== Grm4 – Metabotropic glutamate receptor 4 in Mus musculus [Q68EF4] ==

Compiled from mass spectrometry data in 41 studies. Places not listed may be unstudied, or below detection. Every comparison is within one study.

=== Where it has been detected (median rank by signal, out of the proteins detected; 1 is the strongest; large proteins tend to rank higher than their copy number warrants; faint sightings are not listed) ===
- Purkinje cells; rank 1200 of 2600 (1 study)
- cerebellum; rank 1900 of 5700 (8 studies, middle half 1500 to 2100)
- striatum; rank 2600 of 7800 (3 studies, 2500 to 3300)
- primary neurons; rank 4300 of 9200 (1 study)
- brain; rank 3800 of 7100 (12 studies, middle half 3300 to 4000)
- hippocampus; rank 3800 of 6800 (5 studies, 3400 to 5100)
- cerebral cortex; rank 3900 of 7100 (4 studies, 2900 to 4400)
- dentate gyrus; rank 3200 of 4700 (1 study)
- thalamus; rank 4600 of 8800 (1 study)
- prefrontal cortex; rank 3700 of 5500 (2 studies, 3300 to 4000)
- hypothalamus; rank 4000 of 6000 (1 study)
- hippocampal neurons; rank 4600 of 8000 (1 study)
- cortex; rank 4300 of 6700 (1 study)
- liver; rank 7200 of 11000 (1 study)

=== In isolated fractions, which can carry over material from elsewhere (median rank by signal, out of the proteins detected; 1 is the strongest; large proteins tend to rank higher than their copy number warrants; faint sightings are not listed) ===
- cerebral cortex, synaptosomes; rank 1200 of 8100 (1 study)
- cerebellum, synaptic membranes; rank 780 of 3000 (1 study)
- hippocampus, synaptosomes; rank 1300 of 8100 (1 study)
- striatum, synaptosomes; rank 2200 of 7800 (1 study)

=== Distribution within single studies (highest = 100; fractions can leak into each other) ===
- cerebellum 100, cerebral cortex 39, hippocampus 31
- brain 100, liver 42, kidney 33
- brain 100
- cerebellum 100, tectum 48, frontal cortex 40, olfactory bulb 37, down to septum 25

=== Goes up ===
- 4 weeks vs 1 week of age, in brain of C57BL/6J mice: 2.8x (n=9)

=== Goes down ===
- Mfn2 knockout vs control, at 8 weeks, in YFP-high sorted Purkinje neurons of mice: 2.1x (n=3)

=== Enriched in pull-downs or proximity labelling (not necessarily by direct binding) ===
- light irradiation (100 mA) vs no light, in biotin-labeled proteins enriched from mouse cerebellum after in vivo photo-proximity labeling with GRID2 nanobody Nb381-DBF and labeling reagent 1: 9.4x (n=2)
- light irradiation (50 mA) vs no light, in biotin-labeled proteins enriched from mouse cerebellum after in vivo photo-proximity labeling with GRID2 nanobody Nb381-DBF and labeling reagent 1: 3.1x (n=2)
- light irradiation (100 mA) vs no light, in biotin-labeled proteins enriched from mouse cerebellum after in vivo photo-proximity labeling with GRID2 nanobody Nb381-DBF and labeling reagent 2: 19x (n=2)
- light irradiation (50 mA) vs 0 mA, in biotin-labeled proteins enriched from mouse cerebellum after in vivo photo-proximity labeling with GRID2 nanobody Nb381-DBF and labeling reagent 2: 14x (n=2); this study has 3 more such comparisons

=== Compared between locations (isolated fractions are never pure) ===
- cerebellum vs hippocampus, males, in Mus musculus synaptic membranes: 7.5x higher (n=4)
- cerebellum vs frontal cortex, in Mus musculus: 2.4x higher (n=8)
- kidney vs brain, in Mus musculus: 3x lower (n=2)
- liver vs brain, in Mus musculus: 2.4x lower (n=2)